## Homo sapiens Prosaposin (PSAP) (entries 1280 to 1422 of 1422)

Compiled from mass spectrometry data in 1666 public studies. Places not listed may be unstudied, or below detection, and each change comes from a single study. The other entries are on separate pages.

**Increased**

• Nutlin-3a (24 h) vs DMSO, in parental cells — human U2OS osteosarcoma cells — 2-fold (n=10)
• Nutlin-3a (24 h) vs DMSO, in RFX7 knock-out cells — human U2OS osteosarcoma cells — 1.7-fold (n=10)
• DON vs untreated — human U937 promonocytic cells — 1.5-fold (n=3)
• DON plus prostratin vs untreated — human U937 promonocytic cells — 1.4-fold (n=3)
• TBXT-inhibiting DARPin D4 vs control DARPin E3_5, both with non-targeting sgRNA — human UM-Chor1 chordoma cells expressing Cas9 — 1.8-fold (n=3)
• TBXT-inhibiting DARPin D4 vs control DARPin E3_5, both with IGFBP3 knockout — human UM-Chor1 chordoma cells expressing Cas9 — 1.7-fold (n=3)
• TA shRNA knockdown vs no knockdown, both with doxycycline for 9 days — human WaGa Merkel cell carcinoma cells — 2.5-fold (n=3)
• GRASP55 knockout vs wild type — secreted proteins in culture medium of human WI-26 fibroblasts — 4.1-fold (n=4)
• aging vs control — human WI-38 fibroblast cells — 2.6-fold

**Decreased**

• 22Rv1 prostate cancer cells vs benign RWPE-1 cells, both in MEM — human 22Rv1 prostate cancer cells vs human RWPE-1 benign prostate epithelial cells — 2.4-fold (n=3)
• dBET6-resistant vs parental — human A1847 ovarian cancer cells — 1.8-fold (n=4)
• SARS-CoV-2 infection (24 h) vs uninfected — human A549-ACE2 cells — 2.1-fold (n=2)
• ML-792 (SUMOi) vs DMSO, 24 h after induction — chromatin fraction of human BLaER1 cells — 1.7-fold (n=3)
• paraquat (100 µM, 24 h) vs untreated — primary human brain microvascular endothelial cells — 1.5-fold (n=3)
• 50 µM morphine (24 h) vs untreated — primary human brain microvascular endothelial cells grown in culture — 1.5-fold (n=3)
• prototypic OROV BeAn infection vs mock — brain organoids derived from human induced pluripotent stem cells — 2.5-fold (n=3)
• novel reassortant OROV infection vs mock — brain organoids derived from human induced pluripotent stem cells — 2.4-fold (n=3)
• BT-549 triple-negative breast cancer cells vs non-tumorigenic MCF-10A cells — human BT-549 breast cancer cells vs human MCF-10A breast epithelial cells — 5.9-fold (n=9)
• 3D culture vs 2D culture — human C3A hepatocellular carcinoma cells — 2.1-fold (n=3)
• ERRα shRNA knockdown vs control shRNA — human Caki-1 clear cell renal carcinoma cells — 1.9-fold (n=3)
• SARS-CoV-2 infection (24 h) vs mock — human Calu-3 cells — 2.5-fold (n=3)
• alpha variant SARS-CoV-2 (3 days) vs not infected — human Calu-3 lung adenocarcinoma cells — 1.3-fold (n=3)
• alpha variant SARS-CoV-2 (7 days) vs not infected — human Calu-3 lung adenocarcinoma cells — 1.4-fold (n=3)
• development group (neonates and infants) vs children and adults — brain microvessels isolated from post-mortem human cortex — 5.8-fold (n=10)
• 1% blood spike-in vs no blood — cerebrospinal fluid from human donors — 10-fold (n=4)
• subarachnoid hemorrhage vs control — cerebrospinal fluid from human patients — 1.6-fold (n=4)
• Plasmax vs DMEM culture medium — human CRL-1620 brain cancer cells — 1.8-fold (n=3)
• P2 + P5 peptides vs untreated — secreted proteins in serum-free culture supernatant of primary human dermal fibroblasts — 3.3-fold (n=3)
• BRG1 knockout after 8 months vs early time point — human HCT116 colorectal cancer cells — 1.4-fold (n=2)
• AAV5 triple transfection (72 h) vs mock transfection — human FreeStyle 293-F (HEK293) suspension cells — 1.9-fold (n=3)
• BI03058451 (1 µM, 24 h) vs DMSO — human HEK293 cells — 2.1-fold (n=3)
• cycloheximide (100 µg/ml, 24 h) vs DMSO — human HEK293 cells — 1.8-fold (n=3)
• CC-885 (1 µM, 24 h) vs DMSO — human HEK293 cells — 1.9-fold (n=3)
• doxycycline-induced SPG7 E409Q vs uninduced (DMSO) — human HEK cells with inducible His-tagged SPG7 — 1.5-fold (n=5)
• DMAC1 knockout vs wild type — human HEK293T cells — 1.5-fold (n=3)
• LYSET knockout vs wild type — lysosomes purified from human HEK293T cells — 4.6-fold (n=3)
• 10 µM tebufenpyrad vs DMSO control, 24 h — differentiated human HepaRG liver cells — 1.6-fold (n=3)
• HNF4A DNA-binding domain deletion vs wild type, at day 16 — immature hepatocytes (day 16 of differentiation) derived from human embryonic stem cells — 3-fold (n=4)
• diclofenac vs DMSO vehicle — human HepG2 hepatoma cells — 1.9-fold (n=3)
• MVA infection (8 h) vs mock-infected — human HFFF-TERT telomerase-immortalised foreskin fibroblasts — 1.5-fold (n=2)
• MVA infection (12 h) vs mock-infected — human HFFF-TERT telomerase-immortalised foreskin fibroblasts — 1.6-fold (n=2)
• MVA infection (18 h) vs mock-infected — human HFFF-TERT telomerase-immortalised foreskin fibroblasts — 1.5-fold (n=2)
• MVA infection with cytosine arabinoside (18 h) vs mock-infected — human HFFF-TERT telomerase-immortalised foreskin fibroblasts — 1.3-fold (n=2)
• MERS-CoV infection (24 h) vs mock — human Huh7 hepatoma cells — 1.8-fold (n=3)
• 5 uM alpha-amanitin (24 h) vs DMSO control — secretome (conditioned medium) of human Huh-7 cells — 2.2-fold (n=2)
• ATG12 knockout vs wild type — day-12 induced neurons derived from human H9 embryonic stem cells — 1.5-fold (n=3)
• day 15 vs day 9 of differentiation — human iPSC-derived NGN2-induced glial-free excitatory neurons (igNeurons) differentiated from iPSCs — 1.5-fold (n=3)
• iPSC 201B7 vs parental dermal fibroblasts — human induced pluripotent stem cells 201B7 vs human dermal fibroblasts HDF1388 in culture — 2.3-fold (n=3)
• day 60 vs day 5 of maturation, cTnC D65A mutant — human iPSC-derived cardiomyocytes — 3.5-fold (n=3)
• passage 0 vs day 17 of differentiation — human induced pluripotent stem cells differentiated into keratinocytes in culture — 1.5-fold (n=5)
• HSV-1 (MOI 0.1, 5 days) vs mock infection — human iPSC-derived (KOLF2.1J) neurons differentiated for 21 days — 1.7-fold (n=3)
• HSV-1 (MOI 1, 5 days) vs mock infection — human iPSC-derived (KOLF2.1J) neurons differentiated for 21 days — 2.6-fold (n=3)
• erdafitinib-resistant vs parental — human JMSU1 bladder cancer cells — 1.8-fold (n=3)
• chronic BRAF-inhibitor resistant vs parental, both DMSO-treated — human K029A melanoma cells — 2.9-fold (n=3)
• pitavastatin plus GGPP vs pitavastatin alone, in BRAF-inhibitor resistant cells — human K029A melanoma cells — 2.4-fold (n=3)
• ATP6V1E1 knockdown vs non-targeting control — lysosomes isolated by Lyso-IP from human K562 CRISPRi cells (total lysosomal extract) — 3.3-fold (n=3)
• TGF-β1 (72 h) vs untreated — culture medium of human kidney PDGFRβ+ mesenchymal cells — 1.3-fold (n=3)
• LNCaP prostate cancer cells vs benign RWPE-1 cells, both in MEM — human LNCaP prostate cancer cells vs human RWPE-1 benign prostate epithelial cells — 2.9-fold (n=3)
• CL1-5 cell line vs CL1-0 cell line — membrane proteins from human lung adenocarcinoma cell lines — 3.2-fold (n=3)
• ruxolitinib vs untreated, both in hypoxia (1% O2) — mitochondria isolated from human MCF-7 cells — 1.7-fold
• long-term estrogen-deprived (LTED) vs parental, both serum-starved and unstimulated — human MCF7 breast cancer cells — 1.7-fold (n=3)
• long-term estrogen-deprived (LTED) cells in their own estrogen-free medium vs parental cells in normal medium — human MCF7 breast cancer cells — 1.7-fold (n=3)
• cisplatin-resistant vs cisplatin-sensitive — human MDA-MB-231 triple-negative breast cancer cells — 1.6-fold (n=3)
• Melbourne Medium vs conventional DMEM, both in 2D culture — human MDA-MB-231 breast cancer cells — 1.8-fold (n=4)
• actinomycin D (18 h) vs untreated — human MDA-MB-231 breast cancer cells — 1.9-fold (n=5)
• CX-5461 (18 h) vs untreated — human MDA-MB-231 breast cancer cells — 1.7-fold (n=5)
• BMH-21 (18 h) vs untreated — human MDA-MB-231 breast cancer cells — 1.8-fold (n=5)
• MDA-MB-231 triple-negative breast cancer cells vs non-tumorigenic MCF-10A cells — human MDA-MB-231 breast cancer cells vs human MCF-10A breast epithelial cells — 2.5-fold (n=9)
• CPYPP (10 µM, 24 h) vs untreated — human MDA-MB-435 cells — 2.8-fold (n=2)
• M1 polarization (LPS + IFN-gamma) vs M2 polarization (IL-4 + IL-13) — in vitro polarized macrophages derived from blood monocytes of healthy donors — 2.5-fold (n=3)
• CAF-induced MDSC vs immature dendritic cells — monocyte-derived myeloid cells from healthy human blood donors — 1.6-fold (n=3)
• ALKAL2 (24 h) vs untreated — human NB1 neuroblastoma cells — 1.4-fold (n=2)
• PAR2 agonist AC 264613 (100 µM, 3 h) vs untreated — neutrophil extracellular traps released by human blood neutrophils — 4.7-fold (n=3)
• crenolanib vs PDGFB — conditioned medium of human pancreatic stellate cells — 1.8-fold (n=3)
• PC3 prostate cancer cells vs benign RWPE-1 cells, both in MEM — human PC3 prostate cancer cells vs human RWPE-1 benign prostate epithelial cells — 1.5-fold (n=3)
• 12 h after enzymatic dissociation vs undissociated monolayer — human induced pluripotent stem cell-derived retinal pigment epithelium monolayers — 1.6-fold (n=3)
• 48 h after enzymatic dissociation vs undissociated monolayer — human induced pluripotent stem cell-derived retinal pigment epithelium monolayers — 1.9-fold (n=3)
• palbociclib alone (enlarged) vs palbociclib plus Torin1 for 6 days — human RPE1 cells arrested in G1 with palbociclib — 1.4-fold (n=3)
• KSFM vs MEM culture medium in RWPE-1 cells — human RWPE-1 benign prostate epithelial cells — 1.7-fold (n=3)
• 10 µM TBBPS vs DMSO (4 days) — in vitro differentiated human SGBS adipocytes — 1.9-fold (n=4)
• rosiglitazone vs DMSO (8 days) — in vitro differentiated human SGBS adipocytes — 1.8-fold (n=3)
• 10 µM TCBPS vs DMSO (8 days) — in vitro differentiated human SGBS adipocytes — 1.7-fold (n=4)
• lapatinib plus human serum vs lapatinib alone — human SK-BR-3 breast cancer cells — 1.6-fold (n=2)
• 2 days after wounding vs 1 day after wounding — full-thickness skin biopsies from leg wounds of healthy older adults — 1.3-fold (n=14)
• West Nile virus infection vs mock — human SK-N-SH neuroblastoma cells — 1.7-fold (n=3)
• leiomyosarcoma vs undifferentiated pleomorphic sarcoma — formalin-fixed paraffin-embedded soft tissue sarcoma tumours from patients — 1.8-fold (n=10)
• periprosthetic joint infection vs non-infectious arthroplasty failure — sonicate fluid from arthroplasty components removed at revision surgery from people — 2.7-fold (n=24)
• TNF plus cycloheximide (24 h) vs before treatment — culture supernatant of human THP-1 cells — 1.6-fold (n=4)
• CPSF6 knockdown vs non-silencing control, both at 37 °C — human U-2 OS osteosarcoma cells — 1.5-fold (n=4)
• CPSF6 knockdown vs non-silencing control, both at 39 °C — human U-2 OS osteosarcoma cells — 1.8-fold (n=4)
• CKD stage 3 vs healthy controls — urine of adult people — 6-fold (n=6)
• CKD stage 5 vs healthy controls — urine of adult people — 13-fold (n=6)
• osteoblastic vs osteolytic prostate cancer bone metastasis — decalcified lumbar vertebral cancellous bone from human cadavers — 1.4-fold (n=14)

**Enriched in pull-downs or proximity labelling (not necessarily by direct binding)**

• AHA-labeled newly synthesized protein enrichment vs methionine-only negative control, both untreated — newly synthesized proteins enriched by click chemistry from culture medium of human A375 melanoma cells — quantified only in AHA control (n=4)
• HA-calnexin pull-down vs HA tag alone, mock-infected — anti-HA pull-downs from human A549 cells constitutively expressing HA-tagged proteins — quantified only in CNX mock (n=4)
• TMEM192-HA Lyso-IP of wild type cells vs cells without HA tag — anti-HA Lyso-IP from human ARPE19 cells — 2.6-fold (n=4)
• anti-PD-L1 proximity biotinylation pull-down vs IgG1 isotype control — streptavidin pull-downs of surface proximity-biotinylated proteins from human BLM melanoma cells — 3.5-fold (n=3)
• IL-23alpha co-IP vs empty vector, both UV-irradiated — co-immunoprecipitates from transfected human cells — quantified only in IL-23alpha wt UV (n=3)
• x-alk-IAA probe with UV vs DMSO vehicle — neutravidin pull-downs of clicked probe-labeled proteins from human epithelial cancer cells — quantified only in x-alk-IAA UV (n=4)
• x-alk-IAA probe with UV vs without UV — neutravidin pull-downs of clicked probe-labeled proteins from human epithelial cancer cells — quantified only in x-alk-IAA UV (n=4)
• x-alk-TA probe with UV vs without UV — neutravidin pull-downs of clicked probe-labeled proteins from human epithelial cancer cells — 67-fold (n=4)
• HA lysosome IP vs FLAG control IP, both DMSO-treated — lysosome immunoprecipitates (LysoIP, HA-tagged) from patient-derived glioblastoma stem-like cells vs FLAG-tag control immunoprecipitates from patient-derived glioblastoma stem-like cells — 17-fold (n=4)
• HA lysosome IP vs FLAG control IP, both mepazine-treated — lysosome immunoprecipitates (LysoIP, HA-tagged) from patient-derived glioblastoma stem-like cells vs FLAG-tag control immunoprecipitates from patient-derived glioblastoma stem-like cells — 20-fold (n=4)
• MAGOH-Δ37 pull-down vs anti-FLAG control — anti-FLAG pull-downs from human HEK-293 cells — quantified only in MAGOH-Δ37 (n=3)
• GlcNAz labeling vs no GlcNAz — GlcNAz click-chemistry pull-downs from human HEK293T cells — 7-fold (n=3)
• TMEM192-3xHA vs TMEM192-2xFLAG IP, in parental cells — lysosome immunoprecipitations from human 293T cells expressing tagged TMEM192 — 460-fold (n=4)
• TMEM192-3xHA vs TMEM192-2xFLAG IP, in TECPR2 mutant cells — lysosome immunoprecipitations from human 293T cells expressing tagged TMEM192 — 260-fold (n=4)
• biotinylated glycoproteins vs non-biotinylated background, parental cells — culture medium of human 293T cells — quantified only in PAR secretome (n=4)
• biotinylated glycoproteins vs non-biotinylated background, TECPR2 mutant cells — culture medium of human 293T cells — quantified only in MUT secretome (n=4)
• EMC1-myc (Bpa variants) pull-down vs empty vector control — anti-myc pull-downs from human HEK293T cells — 8.7-fold (n=4)
• Centrobin pull-down vs no-antibody control, both nocodazole-treated — centrosome-bait immunoprecipitates from iPSC-derived human neural stem cells (day 15) — quantified only in Centrobin nocodazole (n=4)
• probe 5b (2 µM, 1 h) vs DMSO — probe-labelled proteins enriched by NeutrAvidin pull-down from human Jurkat cells — 2.1-fold (n=3)
• 3D spheroids (tumor-initiating cell enriched) vs 2D culture — human L3.6sl pancreatic cancer cells — 1.6-fold (n=2)
• Ac4GalNAz-labelled pull-down vs vehicle (DMSO) pull-down — streptavidin pull-downs of newly synthesized extracellular matrix proteins from human NCI-H358 lung carcinoma cells grown in decellularized rat lung scaffolds — quantified only in scaffold Ac4GalNAz (n=3)
• Ac4GalNAz-labelled pull-down vs vehicle (DMSO) pull-down — streptavidin pull-downs of newly synthesized extracellular matrix proteins from human NCI-H358 lung carcinoma cell tumoroids — quantified only in tumoroid Ac4GalNAz (n=4)
• 3D spheres enriched for cancer stem cells vs adherent 2D culture — primary high-grade serous ovarian cancer cells derived from patient ascites and cultured ex vivo — 2.5-fold (n=10)
• GFP-WDR34 wild type pull-down vs GFP alone — GFP-trap pull-downs from human RPE1 WDR34-knockout cells stably expressing GFP-tagged proteins, after DSP cross-linking — 2.3-fold (n=3)

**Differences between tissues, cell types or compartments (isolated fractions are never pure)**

• primary adipocytes vs stromal vascular fraction — Homo sapiens — 1.5-fold lower (n=7)
• density fraction 7 (mitochondria-enriched EVs) vs fraction 4 (endo-lysosomal-enriched EVs) — extracellular vesicles isolated by density gradient from postmortem brain tissue of individuals with Alzheimer's disease — 3.6-fold higher (n=8)
• density fraction 8 vs fraction 1 — extracellular vesicles isolated by density gradient from postmortem brain tissue of individuals with Alzheimer's disease — 11-fold higher (n=5)
• immune-enriched vs tumor-enriched cellular neighborhood — archival FFPE triple-negative breast cancer tissue, laser-microdissected cellular neighborhoods — 3.4-fold higher (n=4)
• extracellular vesicles vs input CSF — Homo sapiens cerebrospinal fluid — 3.8-fold lower (n=2, technical repeats)
• exomeres vs extracellular vesicle pellet, 2D culture — conditioned medium of human DiFi colorectal cancer cells — quantified only in Exomere 2D (n=3)
• supermeres vs extracellular vesicle pellet, 2D culture — conditioned medium of human DiFi colorectal cancer cells — quantified only in Supermere 2D (n=3)
• fibroblastic foci vs IPF alveoli — laser-capture microdissected formalin-fixed lung tissue from humans — 1.9-fold higher (n=12)
• fibroblasts vs iPSCs — Homo sapiens — 2.2-fold higher (n=3)
• HCT116 vs HCT15 cells, both with BSA vehicle — Homo sapiens — 2.5-fold higher (n=6)
• nuclear fraction vs cytoplasmic fraction — Homo sapiens HEK293F cells — quantified only in cytoplasm input (n=4)
• Huh-7 Lunet hepatoma cells vs HEK293 cells — Homo sapiens — quantified only in Huh-7 Lunet (n=4)
• hiPS cells vs HEK293 cells, both carrying inducible KRAB-dCas9 — Homo sapiens — 3.8-fold higher (n=3)
• neurites vs somata, wild-type ZNF804A — Homo sapiens iPSC-derived cortical neurons — 2.1-fold lower (n=5)
• KURAMOCHI vs CAOV3 cells — Homo sapiens — 3.2-fold lower (n=6)
• left atrium vs left ventricle — human heart tissue biopsies from patients undergoing mitral valve surgery — 1.8-fold lower (n=3)
• liver sinusoidal endothelial cells vs hepatocytes — Homo sapiens — 2.7-fold lower (n=3)
• low-density vs normal-density neutrophils, both from G-CSF-treated donors — Homo sapiens — 2-fold lower (n=6)
• MoVes vs small EVs — extracellular vesicles from human MDA-MB-231 breast cancer cells — 4.2-fold higher (n=3)
• hSYN1::dTomato+ neurons vs SOX2::EGFP+ progenitors at day 40 — Homo sapiens — 1.7-fold higher (n=3)
• hSYN1::dTomato+ neurons vs SOX2::EGFP+ progenitors at day 120 — Homo sapiens — 1.4-fold higher (n=3)
• PC3 vs 22RV1 cells, both vehicle controls in full medium — Homo sapiens — 1.9-fold lower (n=2)
• RKO cells vs iPSCs — Homo sapiens — 1.7-fold lower (n=3)
• SCC-25 cells vs HSC-6 cells — Homo sapiens — 1.6-fold higher (n=3)

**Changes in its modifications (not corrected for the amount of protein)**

• K37 acetylation (P07602): MS-275 (3 µM, 24 h) vs untreated — human HAP1 cells — 1.3-fold higher (n=3)
• K37 acetylation (P07602): HDAC3 knockout with catalytically inactive HDAC3 vs wild type — human HAP1 cells — 1.7-fold higher (n=3)